# Rattus norvegicus Peptidyl-prolyl cis-trans isomerase B (Ppib) [P24368]

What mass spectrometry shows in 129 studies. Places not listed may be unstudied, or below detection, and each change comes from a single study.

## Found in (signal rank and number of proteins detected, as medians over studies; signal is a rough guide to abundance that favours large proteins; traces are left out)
  submandibular gland | rank 56 of 4700 (1 study)
  bone marrow mesenchymal stromal cells | rank 71 of 7300 (1 study)
  heart primordium | rank 80 of 7200 (1 study)
  R28 cells | rank 74 of 4200 (1 study)
  primitive heart tube | rank 98 of 7100 (1 study)
  prostate | rank 110 of 3900 (1 study)
  liver microtissues | rank 56 of 880 (1 study)
  astrocytes | rank 94 of 2200 (2 studies, 84 to 100)
  atrial cardiomyocytes | rank 140 of 4400 (1 study)
  dorsal striatum | rank 17 of 66 (1 study)
  Sertoli cells | rank 160 of 4400 (1 study)
  prefrontal cortex | rank 21 of 64 (1 study)
  hypothalamus | rank 24 of 77 (1 study)
  amygdala | rank 24 of 76 (1 study)
  glomerulus | rank 220 of 6200 (1 study)
  cultured neuronal cells | rank 220 of 6300 (1 study)
  periodontal ligament | rank 74 of 600 (1 study)
  ovary | rank 150 of 2400 (1 study)
  INS-1E cells | rank 250 of 6300 (2 studies, 200 to 300)
  RCS cells | rank 200 of 3400 (1 study)
  cardiac fibroblasts | rank 180 of 2800 (1 study)
  spleen | rank 180 of 2600 (1 study)
  INS-1 832/13 cells | rank 210 of 3200 (1 study)
  cardiomyocytes | rank 220 of 3500 (4 studies, 150 to 310)
  trigeminal ganglion | rank 260 of 4800 (1 study)
  testis | rank 210 of 3000 (4 studies, 130 to 340)
  oligodendrocyte precursor cells | rank 230 of 3400 (1 study)
  biotube graft | rank 160 of 1600 (1 study)
  lung | rank 290 of 5100 (3 studies, 180 to 320)
  kidney tubules | rank 330 of 5900 (1 study)
  primary hepatocytes | rank 200 of 2200 (1 study)
  cortical neurons | rank 260 of 3300 (2 studies, 74 to 440)
  spinal cord | rank 340 of 5500 (4 studies, 60 to 880)
  PC12 cells | rank 280 of 3600 (3 studies, 160 to 990)
  liver | rank 260 of 3000 (14 studies, middle half 190 to 330)
  tendon | rank 71 of 220 (1 study)
  cerebral cortex | rank 320 of 3900 (1 study)
  INS-1 cells | rank 400 of 5000 (1 study)
  ependymal cells | rank 190 of 1100 (1 study)
  cardiomyocyte-neuron co-culture | rank 320 of 2500 (1 study)
  blood | rank 240 of 1400 (1 study)
  kidney | rank 410 of 4000 (6 studies, 270 to 510)
  urine | rank 290 of 1900 (1 study)
  frontal cortex | rank 540 of 5800 (2 studies, 320 to 750)
  spermatocytes | rank 470 of 4300 (1 study)
  NR8383 cells | rank 440 of 3700 (2 studies, 330 to 550)
  colon | rank 310 of 1800 (1 study)
  left atrium | rank 570 of 5600 (1 study)
  heart left ventricle | rank 450 of 3300 (4 studies, 440 to 520)
  lateral septum | rank 490 of 3800 (1 study)
  medial amygdala | rank 550 of 4500 (1 study)
  spermatids | rank 540 of 4200 (1 study)
  right atrium | rank 640 of 5700 (1 study)
  brain | rank 500 of 3200 (9 studies, middle half 470 to 700)
  skeletal muscle | rank 460 of 2600 (2 studies, 460 to 470)
  heart ventricle | rank 440 of 2100 (1 study)
  C6 cells | rank 310 of 1100 (2 studies, 190 to 440)
  saliva | rank 190 of 360 (1 study)
  thymus | rank 620 of 3800 (1 study)
  right ventricle | rank 570 of 3200 (2 studies, 520 to 620)
  left ventricle | rank 760 of 5400 (1 study)
  neurointermediate lobe of pituitary | rank 930 of 7400 (2 studies, 260 to 1600)
  hippocampus | rank 760 of 4200 (10 studies, middle half 610 to 890)
  cerebrospinal fluid | rank 380 of 990 (1 study)
  heart | rank 560 of 2100 (13 studies, middle half 530 to 710)
  muscle | rank 470 of 1400 (1 study)
  NR8383 macrophages | rank 450 of 1300 (1 study)
  bronchoalveolar lavage fluid | rank 320 of 470 (1 study)
  nucleus accumbens | rank 1000 of 4600 (3 studies, 22 to 1100)
  skin | rank 430 of 780 (1 study)
  cerebellum molecular layer | rank 1200 of 5100 (1 study)
  cerebellar white matter | rank 1200 of 4900 (1 study)
  neocortex | rank 1000 of 3300 (1 study)
  medial prefrontal cortex | rank 1200 of 4500 (1 study)
  visual cortex | rank 840 of 1900 (1 study)
  cochlea | rank 940 of 2000 (1 study)
  spinal dorsal horn | rank 900 of 1700 (1 study)

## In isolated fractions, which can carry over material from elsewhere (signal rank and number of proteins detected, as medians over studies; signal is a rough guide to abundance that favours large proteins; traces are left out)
  INS-1E cells, membranes | rank 59 of 9300 (1 study)
  forebrain, nucleus | rank 69 of 850 (1 study)
  liver, microsomes | rank 200 of 5400 (1 study)
  INS-1E cells, nucleus | rank 300 of 9300 (1 study)
  C6 cells, culture medium | rank 90 of 630 (1 study)
  cardiomyocytes, membranes and myofilaments | rank 150 of 1500 (1 study)
  NR8383 macrophages, culture medium | rank 95 of 540 (1 study)
  neonatal ventricular myocytes, culture medium | rank 110 of 620 (1 study)
  cultured neuronal cells, culture medium | rank 270 of 2900 (1 study)
  right ventricle, mitochondria | rank 260 of 2500 (1 study)
  NR8383 cells, culture medium | rank 120 of 450 (1 study)
  frontal cortex, synaptosomes | rank 530 of 6700 (1 study)
  hippocampus, synaptoneurosomes | rank 410 of 3800 (1 study)
  brain, synaptic vesicles | rank 390 of 3200 (1 study)
  PC12 cells, culture medium | rank 300 of 1600 (2 studies, 290 to 320)
  hippocampus, synaptosomes | rank 370 of 2100 (1 study)
  prefrontal cortex, synaptosomes | rank 440 of 1800 (1 study)
  cultured neurons, membranes | rank 540 of 2300 (1 study)
  L6 myoblasts, membranes | rank 910 of 6200 (1 study)
  spermatids, manchette | rank 500 of 1700 (1 study)
  striatum, membranes | rank 670 of 2400 (1 study)

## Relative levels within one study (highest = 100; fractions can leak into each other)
  liver 100, lung 55, spleen 51, testis 48, down to skeletal muscle 21
  liver 100, testis 58, kidney 51, brain 37
  fractions of INS-1E cells: membranes 100, nucleus 46, whole 35, cytoplasm 1

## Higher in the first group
  angiotumoroid (tumor cells plus microvascular fragments) vs microvascular fragment spheroid [angiotumoroids of primary rat breast tumor cells co-cultured with adipose-derived microvascular fragments in low-attachment culture vs spheroids of rat adipose-derived microvascular fragments grown in low-attachment culture]: 1.9-fold (n=4)
  bile acid diet (1% w/w, 10 days) vs control diet [colonic epithelial cells isolated from male Wistar Munich rats]: 1.4-fold (n=5)
  myocardial infarction vs sham operation, 15 days after operation [heart tissue of rats]: 2-fold (n=3)
  pregnancy (day 18 of gestation) vs non-pregnant [liver of adult female Wistar rats]: 1.9-fold (n=7)
  ATG5 knockout vs wild type [rat PC12 cells (total cell lysate)]: 2-fold (n=3)

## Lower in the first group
  nanoceria vs untreated [rat H9c2 myoblast cells]: 2.8-fold (n=3)
  7-day myotubes vs undifferentiated myoblasts [membrane-enriched fraction of rat L6 myoblast cell line differentiated into myotubes]: 1.5-fold (n=3)
  ZSF1 obese HFpEF vs WKY control [liver of rats]: 1.6-fold (n=5)

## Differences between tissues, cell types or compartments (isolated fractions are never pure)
  synaptic vesicle fraction vs synaptosome fraction [Rattus norvegicus brain]: 5.4-fold lower (n=3)
  brain vs liver [Rattus norvegicus]: 2.6-fold lower (n=3)
  C6 glioma cells vs astrocytes [Rattus norvegicus]: 1.8-fold lower (n=11)
  cardiac fibroblasts vs cardiomyocytes [Rattus norvegicus]: 1.5-fold higher (n=3)
  defect callus with scaffold vs contralateral bone, diabetic rats, 21 days [femoral bone tissue of rats]: 1.5-fold higher (n=4)
  cytoplasm vs total lysate [Rattus norvegicus INS-1E cells]: 34-fold lower (n=3)
  membrane fraction vs total lysate [Rattus norvegicus INS-1E cells]: 2.1-fold higher (n=3)
  kidney vs liver [Rattus norvegicus]: 2-fold lower (n=3)
  liver vs brain [Rattus norvegicus]: 3.6-fold higher (n=8, technical repeats)
  skeletal muscle vs liver, both fresh frozen [Rattus norvegicus]: 7.3-fold lower (n=4)
  testis vs liver, both fresh frozen [Rattus norvegicus]: 3-fold lower (n=4)